**Protein content of human HEK 293, Caco-2 and A549 cell lines, alone and mixed [1-459 of 5516]**

Three widely used human cell lines were analysed: HEK 293 (embryonic kidney), Caco-2 (colorectal carcinoma) and A549 (lung adenocarcinoma). Each line was cultured and sampled on its own, and also mixed in set proportions that were kept hidden from the analyst. Whole-cell lysates were digested in two steps, first with Lys-C and then trypsin, and measured by label-free mass spectrometry. The study aimed to test whether the proteome of a mixed sample can be used to estimate how much of each cell type it contains.

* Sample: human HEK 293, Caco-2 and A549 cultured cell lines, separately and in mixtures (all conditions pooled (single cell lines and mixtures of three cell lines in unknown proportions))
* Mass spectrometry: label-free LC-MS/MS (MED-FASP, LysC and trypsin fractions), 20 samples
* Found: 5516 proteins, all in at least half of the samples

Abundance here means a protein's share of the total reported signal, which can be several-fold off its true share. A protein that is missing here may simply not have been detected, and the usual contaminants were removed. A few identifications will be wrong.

Gene	Accession	Protein	Amount (%)
KRT8	P05787	Keratin, type II cytoskeletal 8	2.1
ACTG1	P63261	Actin, cytoplasmic 2	2
KRT18	P05783	Keratin, type I cytoskeletal 18	1.4
H4C1	P62805	Histone H4	1
H3-3A	P84243	Histone H3.3	0.96
TUBA1B	P68363	Tubulin alpha-1B chain	0.91
HSP90AA1	P07900	Heat shock protein HSP 90-alpha	0.85
FASN	P49327	Fatty acid synthase	0.84
H2BC14/H2BC15/H2BC9/…	Q99879	Histone H2B type 1-M	0.77
HSPD1	P10809	60 kDa heat shock protein, mitochondrial	0.76
PKM	P14618	Pyruvate kinase PKM	0.75
MYH9	P35579	Myosin-9	0.63
ANXA2/ANXA2P2	P07355	Annexin A2	0.62
EEF1A1/EEF1A1P5	P68104	Elongation factor 1-alpha 1	0.61
EEF2	P13639	Elongation factor 2	0.53
HSPA1B/HSPA1A	P0DMV9	Heat shock 70 kDa protein 1B	0.52
ATP5F1B	P06576	ATP synthase F(1) complex subunit beta, mitochondrial	0.51
ALDH1A1	P00352	Aldehyde dehydrogenase 1A1	0.5
KRT19	P08727	Keratin, type I cytoskeletal 19	0.49
G6PD	P11413	Glucose-6-phosphate 1-dehydrogenase	0.46
ENO1	P06733	Alpha-enolase	0.46
HSP90AB1	P08238	Heat shock protein HSP 90-beta	0.45
H1-2	P16403	Histone H1.2	0.44
TUBB4B	P68371	Tubulin beta-4B chain	0.44
H2AC6/H2AC14/H2AC12/…	Q93077	Histone H2A type 1-C	0.44
PRKDC	P78527	DNA-dependent protein kinase catalytic subunit	0.42
AKR1B10	O60218	Aldo-keto reductase family 1 member B10	0.41
SLC25A6	P12236	ADP/ATP translocase 3	0.4
TKT	P29401	Transketolase	0.39
CLTC	Q00610	Clathrin heavy chain 1	0.36
TPI1	P60174	Triosephosphate isomerase	0.36
PLEC	Q15149	Plectin	0.34
EIF4A1	P60842	Eukaryotic initiation factor 4A-I	0.34
DYNC1H1	Q14204	Cytoplasmic dynein 1 heavy chain 1	0.34
YWHAE	P62258	14-3-3 protein epsilon	0.32
HSPA8	P11142	Heat shock cognate 71 kDa protein	0.32
FLNB	O75369	Filamin-B	0.3
HSP90B1	P14625	Endoplasmin	0.3
LDHA	P00338	L-lactate dehydrogenase A chain	0.3
CSE1L	P55060	Exportin-2	0.3
LDHB	P07195	L-lactate dehydrogenase B chain	0.29
ACTN4	O43707	Alpha-actinin-4	0.28
TUBB	P07437	Tubulin beta chain	0.28
EEF1G	P26641	Elongation factor 1-gamma	0.28
GAPDH	P04406	Glyceraldehyde-3-phosphate dehydrogenase	0.28
PHB1	P35232	Prohibitin 1	0.28
VIM	P08670	Vimentin	0.27
FLNA	P21333	Filamin-A	0.26
CANX	P27824	Calnexin	0.26
SPTAN1	Q13813	Spectrin alpha chain, non-erythrocytic 1	0.26
HNRNPA2B1	P22626	Heterogeneous nuclear ribonucleoproteins A2/B1	0.25
GANAB	Q14697	Neutral alpha-glucosidase AB	0.25
KPNB1	Q14974	Importin subunit beta-1	0.25
HSPA9	P38646	Stress-70 protein, mitochondrial	0.25
AKR1C3	P42330	Aldo-keto reductase family 1 member C3	0.25
NPM1	P06748	Nucleophosmin	0.24
S100A6	P06703	Protein S100-A6	0.24
AHNAK	Q09666	Neuroblast differentiation-associated protein AHNAK	0.23
PGD	P52209	6-phosphogluconate dehydrogenase, decarboxylating	0.23
NCL	P19338	Nucleolin	0.23
ALDOA	P04075	Fructose-bisphosphate aldolase A	0.23
P4HB	P07237	Protein disulfide-isomerase	0.22
RPS3	P23396	Small ribosomal subunit protein uS3	0.22
CCT3	P49368	T-complex protein 1 subunit gamma	0.22
ATP5F1A	P25705	ATP synthase F(1) complex subunit alpha, mitochondrial	0.22
CCT2	P78371	T-complex protein 1 subunit beta	0.21
HNRNPM	P52272	Heterogeneous nuclear ribonucleoprotein M	0.21
PRDX1	Q06830	Peroxiredoxin-1	0.21
HNRNPA1/HNRNPA1L2	P09651	Heterogeneous nuclear ribonucleoprotein A1	0.21
DHX9	Q08211	ATP-dependent RNA helicase A	0.21
CCT8	P50990	T-complex protein 1 subunit theta	0.21
PRDX6	P30041	Peroxiredoxin-6	0.21
LRPPRC	P42704	Leucine-rich PPR motif-containing protein, mitochondrial	0.2
NME2	P22392	Nucleoside diphosphate kinase B	0.2
VCP	P55072	Transitional endoplasmic reticulum ATPase	0.2
CFL1	P23528	Cofilin-1	0.2
UBA1	P22314	Ubiquitin-like modifier-activating enzyme 1	0.19
SLC2A3/SLC2A14	P11169	Solute carrier family 2, facilitated glucose transporter member 3	0.19
PGK1	P00558	Phosphoglycerate kinase 1	0.19
RPS27A	P62979	Ubiquitin-ribosomal protein eS31 fusion protein	0.19
SPTBN1	Q01082	Spectrin beta chain, non-erythrocytic 1	0.19
HNRNPK	P61978	Heterogeneous nuclear ribonucleoprotein K	0.19
NQO1	P15559	NAD(P)H dehydrogenase [quinone] 1	0.19
YWHAZ	P63104	14-3-3 protein zeta/delta	0.18
XRCC5	P13010	X-ray repair cross-complementing protein 5	0.18
GSTP1	P09211	Glutathione S-transferase P	0.18
RAN	P62826	GTP-binding nuclear protein Ran	0.18
MDH2	P40926	Malate dehydrogenase, mitochondrial	0.18
GOT2	P00505	Aspartate aminotransferase, mitochondrial	0.18
GDI2	P50395	Rab GDP dissociation inhibitor beta	0.18
KRT7	P08729	Keratin, type II cytoskeletal 7	0.18
MYH10	P35580	Myosin-10	0.17
CALR	P27797	Calreticulin	0.17
XRCC6	P12956	X-ray repair cross-complementing protein 6	0.17
AHCY	P23526	Adenosylhomocysteinase	0.17
GPI	P06744	Glucose-6-phosphate isomerase	0.17
PHB2	Q99623	Prohibitin-2	0.17
PDIA3	P30101	Protein disulfide-isomerase A3	0.17
RPS9	P46781	Small ribosomal subunit protein uS4	0.16
PRPF8	Q6P2Q9	Pre-mRNA-processing-splicing factor 8	0.16
ANXA1	P04083	Annexin A1	0.16
SNRNP200	O75643	U5 small nuclear ribonucleoprotein 200 kDa helicase	0.16
RPLP0/RPLP0P6	P05388	Large ribosomal subunit protein uL10	0.16
CKB	P12277	Creatine kinase B-type	0.16
PFN1	P07737	Profilin-1	0.16
SFPQ	P23246	Splicing factor, proline- and glutamine-rich	0.16
EIF3A	Q14152	Eukaryotic translation initiation factor 3 subunit A	0.15
ACLY	P53396	ATP-citrate synthase	0.15
CCT4	P50991	T-complex protein 1 subunit delta	0.15
PGAM1	P18669	Phosphoglycerate mutase 1	0.15
HSPA5	P11021	Endoplasmic reticulum chaperone BiP	0.15
SERPINH1	P50454	Serpin H1	0.15
EIF5A/EIF5AL1	P63241	Eukaryotic translation initiation factor 5A-1	0.15
HNRNPA3	P51991	Heterogeneous nuclear ribonucleoprotein A3	0.15
ALDH3A1	P30838	Aldehyde dehydrogenase, dimeric NADP-preferring	0.14
GCN1	Q92616	Stalled ribosome sensor GCN1	0.14
STIP1	P31948	Stress-induced-phosphoprotein 1	0.14
YWHAG	P61981	14-3-3 protein gamma	0.14
ATP1A1	P05023	Sodium/potassium-transporting ATPase subunit alpha-1	0.14
RPS2	P15880	Small ribosomal subunit protein uS5	0.14
MOB4	Q9Y3A3	MOB-like protein phocein	0.14
PDIA6	Q15084	Protein disulfide-isomerase A6	0.14
RPS4X	P62701	Small ribosomal subunit protein eS4, X isoform	0.14
NONO	Q15233	Non-POU domain-containing octamer-binding protein	0.14
CCT5	P48643	T-complex protein 1 subunit epsilon	0.14
SYNCRIP	O60506	Heterogeneous nuclear ribonucleoprotein Q	0.14
RPN2	P04844	Dolichyl-diphosphooligosaccharide--protein glycosyltransferase subunit 2	0.14
RPS3A	P61247	Small ribosomal subunit protein eS1	0.13
PFKP	Q01813	ATP-dependent 6-phosphofructokinase, platelet type	0.13
CCT6A	P40227	T-complex protein 1 subunit zeta	0.13
PABPC1/PABPC3	P11940	Polyadenylate-binding protein 1	0.13
HSPE1	P61604	10 kDa heat shock protein, mitochondrial	0.13
LMNB1	P20700	Lamin-B1	0.13
PHGDH	O43175	D-3-phosphoglycerate dehydrogenase	0.13
PARP1	P09874	Poly [ADP-ribose] polymerase 1	0.13
RPN1	P04843	Dolichyl-diphosphooligosaccharide--protein glycosyltransferase subunit 1	0.13
RPS16	P62249	Small ribosomal subunit protein uS9	0.12
TARS1	P26639	Threonine--tRNA ligase 1, cytoplasmic	0.12
TCP1	P17987	T-complex protein 1 subunit alpha	0.12
AKR1C2	P52895	Aldo-keto reductase family 1 member C2	0.12
CCT7	Q99832	T-complex protein 1 subunit eta	0.12
VDAC1	P21796	Non-selective voltage-gated ion channel VDAC1	0.12
TUFM	P49411	Elongation factor Tu, mitochondrial	0.12
HSPA4	P34932	Heat shock 70 kDa protein 4	0.12
CS	O75390	Citrate synthase, mitochondrial	0.12
UGDH	O60701	UDP-glucose 6-dehydrogenase	0.12
RPL4	P36578	Large ribosomal subunit protein uL4	0.12
H3C15	Q71DI3	Histone H3.2	0.12
YWHAQ	P27348	14-3-3 protein theta	0.12
RPS13	P62277	Small ribosomal subunit protein uS15	0.12
DDX5	P17844	Probable ATP-dependent RNA helicase DDX5	0.12
HADHA	P40939	Trifunctional enzyme subunit alpha, mitochondrial	0.12
RPSA	P08865	Small ribosomal subunit protein uS2	0.12
IQGAP1	P46940	Ras GTPase-activating-like protein IQGAP1	0.12
HNRNPC	P07910	Heterogeneous nuclear ribonucleoproteins C1/C2	0.12
ATP2A2	P16615	Sarcoplasmic/endoplasmic reticulum calcium ATPase 2	0.12
DDX21	Q9NR30	Nucleolar RNA helicase 2	0.12
TRIM28	Q13263	Transcription intermediary factor 1-beta	0.11
ALDH18A1	P54886	Delta-1-pyrroline-5-carboxylate synthase	0.11
MT-CO2	P00403	Cytochrome c oxidase subunit 2	0.11
XPO1	O14980	Exportin-1	0.11
RPL3	P39023	Large ribosomal subunit protein uL3	0.11
SLC3A2	P08195	Amino acid transporter heavy chain SLC3A2	0.11
RPL6	Q02878	Large ribosomal subunit protein eL6	0.11
PLS3	P13797	Plastin-3	0.11
DARS1	P14868	Aspartate--tRNA ligase, cytoplasmic	0.11
PSMD2	Q13200	26S proteasome non-ATPase regulatory subunit 2	0.11
CAND1	Q86VP6	Cullin-associated NEDD8-dissociated protein 1	0.11
MCM2	P49736	DNA replication licensing factor MCM2	0.11
ANXA5	P08758	Annexin A5	0.11
AKR1B1	P15121	Aldo-keto reductase family 1 member B1	0.11
HNRNPU	Q00839	Heterogeneous nuclear ribonucleoprotein U	0.11
IPO4	Q8TEX9	Importin-4	0.11
AARS1	P49588	Alanine--tRNA ligase, cytoplasmic	0.11
PCNA	P12004	Proliferating cell nuclear antigen	0.11
RACK1	P63244	Small ribosomal subunit protein RACK1	0.11
PDIA4	P13667	Protein disulfide-isomerase A4	0.1
MCM6	Q14566	DNA replication licensing factor MCM6	0.1
TAGLN2	P37802	Transgelin-2	0.1
CAD	P27708	Multifunctional protein CAD	0.1
RPS18	P62269	Small ribosomal subunit protein uS13	0.1
SLC25A3	Q00325	Solute carrier family 25 member 3	0.1
RUVBL2	Q9Y230	RuvB-like 2	0.1
ATIC	P31939	Bifunctional purine biosynthesis protein ATIC	0.1
EFTUD2	Q15029	116 kDa U5 small nuclear ribonucleoprotein component	0.1
RPL13A	P40429	Large ribosomal subunit protein uL13	0.099
HUWE1	Q7Z6Z7	E3 ubiquitin-protein ligase HUWE1	0.099
CALM2	E7EMB3	Calmodulin	0.099
IPO5	O00410	Importin-5	0.099
MSN	P26038	Moesin	0.098
EZR	P15311	Ezrin	0.098
RPL18	Q07020	Large ribosomal subunit protein eL18	0.098
HNRNPL	P14866	Heterogeneous nuclear ribonucleoprotein L	0.098
DSP	P15924	Desmoplakin	0.097
EIF4A3	P38919	Eukaryotic initiation factor 4A-III	0.097
RAB1A	P62820	Ras-related protein Rab-1A	0.097
MYBBP1A	Q9BQG0	Myb-binding protein 1A	0.096
DDX39B	Q13838	Spliceosome RNA helicase DDX39B	0.095
EIF4G1	Q04637	Eukaryotic translation initiation factor 4 gamma 1	0.095
TXN	P10599	Thioredoxin	0.094
PAFAH1B3	Q15102	Platelet-activating factor acetylhydrolase IB subunit alpha1	0.094
YWHAB	P31946	14-3-3 protein beta/alpha	0.094
LMNA	P02545	Prelamin-A/C	0.092
ILF3	Q12906	Interleukin enhancer-binding factor 3	0.092
MTHFD1	P11586	C-1-tetrahydrofolate synthase, cytoplasmic	0.092
TRAP1	Q12931	Heat shock protein 75 kDa, mitochondrial	0.091
PPIB	P23284	Peptidyl-prolyl cis-trans isomerase B	0.091
LTA4H	P09960	Leukotriene A-4 hydrolase	0.091
VARS1	P26640	Valine--tRNA ligase	0.091
RARS1	P54136	Arginine--tRNA ligase, cytoplasmic	0.09
RPL13	P26373	Large ribosomal subunit protein eL13	0.09
RPS14	P62263	Small ribosomal subunit protein uS11	0.089
GLUD1/GLUD2	P00367	Glutamate dehydrogenase 1, mitochondrial	0.089
ANP32A	P39687	Acidic leucine-rich nuclear phosphoprotein 32 family member A	0.088
RPL7	P18124	Large ribosomal subunit protein uL30	0.088
ETFA	P13804	Electron transfer flavoprotein subunit alpha, mitochondrial	0.088
VCL	P18206	Vinculin	0.088
RRBP1	Q9P2E9	Ribosome-binding protein 1	0.088
SF3B1	O75533	Splicing factor 3B subunit 1	0.086
RAB6A	P20340	Ras-related protein Rab-6A	0.086
RPL18A	Q02543	Large ribosomal subunit protein eL20	0.085
PPIA	P62937	Peptidyl-prolyl cis-trans isomerase A	0.085
RPLP2	P05387	Large ribosomal subunit protein P2	0.085
EPRS1	P07814	Bifunctional glutamate/proline--tRNA ligase	0.084
RPL14	P50914	Large ribosomal subunit protein eL14	0.084
RPS5	P46782	Small ribosomal subunit protein uS7	0.084
PA2G4	Q9UQ80	Proliferation-associated protein 2G4	0.083
SF3B3	Q15393	Splicing factor 3B subunit 3	0.083
TLN1	Q9Y490	Talin-1	0.083
USO1	O60763	General vesicular transport factor p115	0.082
CKAP4	Q07065	Cytoskeleton-associated protein 4	0.082
PSAP	P07602	Prosaposin	0.082
MCM5	P33992	DNA replication licensing factor MCM5	0.082
ARF1	P84077	ADP-ribosylation factor 1	0.081
NUMA1	Q14980	Nuclear mitotic apparatus protein 1	0.081
GFPT1	Q06210	Glutamine--fructose-6-phosphate aminotransferase [isomerizing] 1	0.081
DHX15	O43143	ATP-dependent RNA helicase DHX15	0.081
MCM7	P33993	DNA replication licensing factor MCM7	0.081
TOP2A	P11388	DNA topoisomerase 2-alpha	0.081
STT3A	P46977	Dolichyl-diphosphooligosaccharide--protein glycosyltransferase subunit STT3A	0.08
ACTN1	P12814	Alpha-actinin-1	0.08
JUP	P14923	Junction plakoglobin	0.08
COPA	P53621	Coatomer subunit alpha	0.079
ILF2	Q12905	Interleukin enhancer-binding factor 2	0.079
CBR1	P16152	Carbonyl reductase [NADPH] 1	0.079
EEF1D	P29692	Elongation factor 1-delta	0.079
SSB	P05455	Lupus La protein	0.079
IMMT	Q16891	MICOS complex subunit MIC60	0.078
MACROH2A1	O75367	Core histone macro-H2A.1	0.078
RPL15	P61313	Large ribosomal subunit protein eL15	0.078
PCBP2	Q15366	Poly(rC)-binding protein 2	0.078
CDK1	P06493	Cyclin-dependent kinase 1	0.078
COPB1	P53618	Coatomer subunit beta	0.077
SND1	Q7KZF4	Staphylococcal nuclease domain-containing protein 1	0.077
TFRC	P02786	Transferrin receptor protein 1	0.077
PSMA1	P25786	Proteasome subunit alpha type-1	0.077
CTNNA1	P35221	Catenin alpha-1	0.076
H3-7	Q5TEC6	Histone H3-7	0.076
PSMA7	O14818	Proteasome subunit alpha type-7	0.076
C1QBP	Q07021	Complement component 1 Q subcomponent-binding protein, mitochondrial	0.076
MATR3	P43243	Matrin-3	0.075
RPLP1	P05386	Large ribosomal subunit protein P1	0.075
RPL5	P46777	Large ribosomal subunit protein uL18	0.075
GART	P22102	Trifunctional purine biosynthetic protein adenosine-3	0.075
SUPT16H	Q9Y5B9	FACT complex subunit SPT16	0.074
EIF2S3/EIF2S3B	P41091	Eukaryotic translation initiation factor 2 subunit 3	0.074
RPL11	P62913	Large ribosomal subunit protein uL5	0.074
CAP1	Q01518	Adenylyl cyclase-associated protein 1	0.074
SERBP1	Q8NC51	SERPINE1 mRNA-binding protein 1	0.073
RPS7	P62081	Small ribosomal subunit protein eS7	0.073
RPS8	P62241	Small ribosomal subunit protein eS8	0.072
RPS11	P62280	Small ribosomal subunit protein uS17	0.072
MARS1	P56192	Methionine--tRNA ligase, cytoplasmic	0.072
PPP2R1A	P30153	Serine/threonine-protein phosphatase 2A 65 kDa regulatory subunit A alpha isoform	0.072
RPL10/RPL10L	P27635	Large ribosomal subunit protein uL16	0.071
ALDH7A1	P49419	Alpha-aminoadipic semialdehyde dehydrogenase	0.07
IGF2BP1	Q9NZI8	Insulin-like growth factor 2 mRNA-binding protein 1	0.07
HSPH1	Q92598	Heat shock protein 105 kDa	0.07
ANXA4	P09525	Annexin A4	0.07
VDAC2	P45880	Non-selective voltage-gated ion channel VDAC2	0.069
HNRNPD	Q14103	Heterogeneous nuclear ribonucleoprotein D0	0.069
PAICS	P22234	Bifunctional phosphoribosylaminoimidazole carboxylase/phosphoribosylaminoimidazole succinocarboxamide synthetase	0.068
FKBP4	Q02790	Peptidyl-prolyl cis-trans isomerase FKBP4	0.068
PEBP1	P30086	Phosphatidylethanolamine-binding protein 1	0.068
NPEPPS	P55786	Puromycin-sensitive aminopeptidase	0.067
HNRNPA0	Q13151	Heterogeneous nuclear ribonucleoprotein A0	0.067
SSRP1	Q08945	FACT complex subunit SSRP1	0.067
RPS6	P62753	Small ribosomal subunit protein eS6	0.067
RPS20	P60866	Small ribosomal subunit protein uS10	0.067
EEF1B2	P24534	Elongation factor 1-beta	0.066
CLIC1	O00299	Chloride intracellular channel protein 1	0.065
RPS17	P08708	Small ribosomal subunit protein eS17	0.065
UQCRC2	P22695	Cytochrome b-c1 complex subunit 2, mitochondrial	0.065
NARS1	O43776	Asparagine--tRNA ligase, cytoplasmic	0.065
RUVBL1	Q9Y265	RuvB-like 1	0.065
SOD1	P00441	Superoxide dismutase [Cu-Zn]	0.064
HYOU1	Q9Y4L1	Hypoxia up-regulated protein 1	0.064
HNRNPR	O43390	Heterogeneous nuclear ribonucleoprotein R	0.064
PSMC6	P62333	26S proteasome regulatory subunit 10B	0.064
UCHL1	P09936	Ubiquitin carboxyl-terminal hydrolase isozyme L1	0.064
EIF3B	P55884	Eukaryotic translation initiation factor 3 subunit B	0.064
PTBP1	P26599	Polypyrimidine tract-binding protein 1	0.064
PARK7	Q99497	Parkinson disease protein 7	0.063
RAD23B	P54727	UV excision repair protein RAD23 homolog B	0.063
TPR	P12270	Nucleoprotein TPR	0.063
PPA1	Q15181	Inorganic pyrophosphatase	0.062
PFKM	P08237	ATP-dependent 6-phosphofructokinase, muscle type	0.062
ANXA6	P08133	Annexin A6	0.062
IDH1	O75874	Isocitrate dehydrogenase [NADP] cytoplasmic	0.062
PRMT1	Q99873	Protein arginine N-methyltransferase 1	0.062
PSMD1	Q99460	26S proteasome non-ATPase regulatory subunit 1	0.061
RPL17	P18621	Large ribosomal subunit protein uL22	0.061
DDB1	Q16531	DNA damage-binding protein 1	0.061
RPL7A	P62424	Large ribosomal subunit protein eL8	0.061
COPG1	Q9Y678	Coatomer subunit gamma-1	0.061
CYB5R3	P00387	NADH-cytochrome b5 reductase 3	0.061
TPM4	P67936	Tropomyosin alpha-4 chain	0.06
PSMB5	P28074	Proteasome subunit beta type-5	0.06
HNRNPAB	Q99729	Heterogeneous nuclear ribonucleoprotein A/B	0.06
CACYBP	Q9HB71	Calcyclin-binding protein	0.06
RSL1D1	O76021	Ribosomal L1 domain-containing protein 1	0.06
IARS1	P41252	Isoleucine--tRNA ligase, cytoplasmic	0.059
UBR4	Q5T4S7	E3 ubiquitin-protein ligase UBR4	0.059
AP1B1	Q10567	AP-1 complex subunit beta-1	0.059
MYO1C	O00159	Unconventional myosin-Ic	0.059
ATAD3A	Q9NVI7	ATPase family AAA domain-containing protein 3A	0.059
HMGB2	P26583	High mobility group protein B2	0.059
IPO7	O95373	Importin-7	0.059
APEX1	P27695	DNA repair nuclease/redox regulator APEX1	0.059
S100A11	P31949	Protein S100-A11	0.058
CAPN2	P17655	Calpain-2 catalytic subunit	0.058
SHMT2	P34897	Serine hydroxymethyltransferase, mitochondrial	0.058
IMPDH2	P12268	Inosine-5'-monophosphate dehydrogenase 2	0.058
TALDO1	P37837	Transaldolase	0.058
RPS12	P25398	Small ribosomal subunit protein eS12	0.058
GMPS	P49915	GMP synthase [glutamine-hydrolyzing]	0.058
HSPB1	P04792	Heat shock protein beta-1	0.057
TNPO1	Q92973	Transportin-1	0.057
H1-5	P16401	Histone H1.5	0.057
RPL22	P35268	Large ribosomal subunit protein eL22	0.057
SLC25A5	P05141	ADP/ATP translocase 2	0.056
ECHS1	P30084	Enoyl-CoA hydratase, mitochondrial	0.056
PSMA3	P25788	Proteasome subunit alpha type-3	0.056
VIL1	P09327	Villin-1	0.055
PPP1CA	P62136	Serine/threonine-protein phosphatase PP1-alpha catalytic subunit	0.055
RPS15A	P62244	Small ribosomal subunit protein uS8	0.055
RAB11B	Q15907	Ras-related protein Rab-11B	0.055
SMC3	Q9UQE7	Structural maintenance of chromosomes protein 3	0.054
OAT	P04181	Ornithine aminotransferase, mitochondrial	0.054
RPS23	P62266	Small ribosomal subunit protein uS12	0.054
RPL10A	P62906	Large ribosomal subunit protein uL1	0.054
PRDX4	Q13162	Peroxiredoxin-4	0.054
TSN	Q15631	Translin	0.054
RPS19	P39019	Small ribosomal subunit protein eS19	0.054
ECH1	Q13011	Delta(3,5)-Delta(2,4)-dienoyl-CoA isomerase, mitochondrial	0.054
MIF	P14174	Macrophage migration inhibitory factor	0.053
RBMX	P38159	RNA-binding motif protein, X chromosome	0.053
PFAS	O15067	Phosphoribosylformylglycinamidine synthase	0.053
RPL34	P49207	Large ribosomal subunit protein eL34	0.053
TPM3	P06753	Tropomyosin alpha-3 chain	0.053
RNPEP	Q9H4A4	Aminopeptidase B	0.053
PPP2CB	P62714	Serine/threonine-protein phosphatase 2A catalytic subunit beta isoform	0.052
RNH1	P13489	Ribonuclease inhibitor	0.052
NDUFA4	O00483	Cytochrome c oxidase subunit NDUFA4	0.052
COPB2	P35606	Coatomer subunit beta'	0.052
LGALS3BP	Q08380	Galectin-3-binding protein	0.052
VPS35	Q96QK1	Vacuolar protein sorting-associated protein 35	0.052
LRRC59	Q96AG4	Leucine-rich repeat-containing protein 59	0.051
QARS1	P47897	Glutamine--tRNA ligase	0.051
ACACA	Q13085	Acetyl-CoA carboxylase 1	0.051
TUBB8/TUBB8B	Q3ZCM7	Tubulin beta-8 chain	0.051
HNRNPH1	P31943	Heterogeneous nuclear ribonucleoprotein H	0.051
ACSL3	O95573	Fatty acid CoA ligase Acsl3	0.051
RPL32	P62910	Large ribosomal subunit protein eL32	0.051
KTN1	Q86UP2	Kinectin	0.051
EPHX1	P07099	Epoxide hydrolase 1	0.051
NUP205	Q92621	Nuclear pore complex protein Nup205	0.051
ACAT2	Q9BWD1	Acetyl-CoA acetyltransferase, cytosolic	0.051
MCM3	P25205	DNA replication licensing factor MCM3	0.051
UBE2N	P61088	Ubiquitin-conjugating enzyme E2 N	0.051
ANXA3	P12429	Annexin A3	0.05
RPL26	P61254	Large ribosomal subunit protein uL24	0.05
DDX3X	O00571	ATP-dependent RNA helicase DDX3X	0.05
MCM4	P33991	DNA replication licensing factor MCM4	0.05
TOP1	P11387	DNA topoisomerase 1	0.05
ARF4	P18085	ADP-ribosylation factor 4	0.05
STOML2	Q9UJZ1	Stomatin-like protein 2, mitochondrial	0.05
ESYT1	Q9BSJ8	Extended synaptotagmin-1	0.05
IPO9	Q96P70	Importin-9	0.05
SLC1A5	Q15758	Neutral amino acid transporter B(0)	0.049
PSMD3	O43242	26S proteasome non-ATPase regulatory subunit 3	0.049
RPL12	P30050	Large ribosomal subunit protein uL11	0.049
MYO1D	O94832	Unconventional myosin-Id	0.049
EIF3C/EIF3CL	Q99613	Eukaryotic translation initiation factor 3 subunit C	0.049
RPL35A	P18077	Large ribosomal subunit protein eL33	0.049
PRKCSH	P14314	Glucosidase 2 subunit beta	0.049
PDHA1	P08559	Pyruvate dehydrogenase E1 component subunit alpha, somatic form, mitochondrial	0.049
SNRPB/SNRPN	P14678	Small nuclear ribonucleoprotein-associated proteins B and B'	0.049
RPL8	P62917	Large ribosomal subunit protein uL2	0.049
PDCD6IP	Q8WUM4	Programmed cell death 6-interacting protein	0.049
DDOST	P39656	Dolichyl-diphosphooligosaccharide--protein glycosyltransferase 48 kDa subunit	0.048
NOP58	Q9Y2X3	Nucleolar protein 58	0.048
FUBP1	Q96AE4	Far upstream element-binding protein 1	0.048
PSMD13	Q9UNM6	26S proteasome non-ATPase regulatory subunit 13	0.048
PRMT5	O14744	Protein arginine N-methyltransferase 5	0.048
SPR	P35270	Sepiapterin reductase	0.048
EIF3E	P60228	Eukaryotic translation initiation factor 3 subunit E	0.048
CPNE3	O75131	Copine-3	0.048
HDHD3	Q9BSH5	Haloacid dehalogenase-like hydrolase domain-containing protein 3	0.048
GSTO1	P78417	Glutathione S-transferase omega-1	0.048
GLO1	Q04760	Lactoylglutathione lyase	0.047
MOGS	Q13724	Mannosyl-oligosaccharide glucosidase	0.047
TECR	Q9NZ01	Very-long-chain enoyl-CoA reductase	0.047
PSMD11	O00231	26S proteasome non-ATPase regulatory subunit 11	0.047
RPL24	P83731	Large ribosomal subunit protein eL24	0.047
PYGL	P06737	Glycogen phosphorylase, liver form	0.047
G3BP1	Q13283	Ras GTPase-activating protein-binding protein 1	0.047
NUP155	O75694	Nuclear pore complex protein Nup155	0.047
RPL21	P46778	Large ribosomal subunit protein eL21	0.047
KARS1	Q15046	Lysine--tRNA ligase	0.047
ABCD3	P28288	ATP-binding cassette sub-family D member 3	0.047
SLC25A1	P53007	Tricarboxylate transport protein, mitochondrial	0.046
RPA1	P27694	Replication protein A 70 kDa DNA-binding subunit	0.046
PRPF19	Q9UMS4	Pre-mRNA-processing factor 19	0.046
SNRNP70	P08621	U1 small nuclear ribonucleoprotein 70 kDa	0.046
KIF5B	P33176	Kinesin-1 heavy chain	0.046
CTNND1	O60716	Catenin delta-1	0.046
YARS1	P54577	Tyrosine--tRNA ligase, cytoplasmic	0.046
NAP1L1	P55209	Nucleosome assembly protein 1-like 1	0.046
SRSF1	Q07955	Serine/arginine-rich splicing factor 1	0.046
XPO5	Q9HAV4	Exportin-5	0.046
HNRNPUL1	Q9BUJ2	Heterogeneous nuclear ribonucleoprotein U-like protein 1	0.046
DDX17	Q92841	Probable ATP-dependent RNA helicase DDX17	0.045
SRSF7	Q16629	Serine/arginine-rich splicing factor 7	0.045
RPL27	P61353	Large ribosomal subunit protein eL27	0.045
DDX1	Q92499	ATP-dependent RNA helicase DDX1	0.045
HNRNPDL	O14979	Heterogeneous nuclear ribonucleoprotein D-like	0.045
ELAVL1	Q15717	ELAV-like protein 1	0.045
SET	Q01105	Protein SET	0.045
COX4I1	P13073	Cytochrome c oxidase subunit 4 isoform 1, mitochondrial	0.045
LARS1	Q9P2J5	Leucine--tRNA ligase, cytoplasmic	0.045
NCAPD2	Q15021	Condensin complex subunit 1	0.045
USP9X	Q93008	Ubiquitin carboxyl-terminal hydrolase 9X	0.045
UGGT1	Q9NYU2	UDP-glucose:glycoprotein glucosyltransferase 1	0.045
FDFT1	P37268	Squalene synthase	0.045
DSTN	P60981	Destrin	0.045
HINT1	P49773	Adenosine 5'-monophosphoramidase HINT1	0.045
HSD17B12	Q53GQ0	Very-long-chain 3-oxoacyl-CoA reductase	0.045
SFN	P31947	14-3-3 protein sigma	0.045
U2AF2	P26368	Splicing factor U2AF 65 kDa subunit	0.044
CHD4	Q14839	Chromodomain-helicase-DNA-binding protein 4	0.044
DNM1L	O00429	Dynamin-1-like protein	0.044
RPS28	P62857	Small ribosomal subunit protein eS28	0.044
PRDX2	P32119	Peroxiredoxin-2	0.044
NACA	Q13765	Nascent polypeptide-associated complex subunit alpha	0.044
RBBP7	Q16576	Histone-binding protein RBBP7	0.044
YBX3	P16989	Y-box-binding protein 3	0.044
PCBP1	Q15365	Poly(rC)-binding protein 1	0.044
ACAT1	P24752	Acetyl-CoA acetyltransferase, mitochondrial	0.044

Simple epithelial keratins (KRT8, KRT18, KRT19) rank near the top with actin, histones, tubulin and chaperones, which fits the epithelial Caco-2 and A549 cells in the pool. Several detoxification and pentose-phosphate enzymes, including AKR1B10, ALDH1A1, G6PD and TKT, are also abundant; A549 cells, which have constantly active NRF2, are known to express these highly. Values are each protein's share of the total protein signal, not absolute amounts. Because single lines and mixtures are pooled, each protein's level is an average across different cell types and does not describe any one line.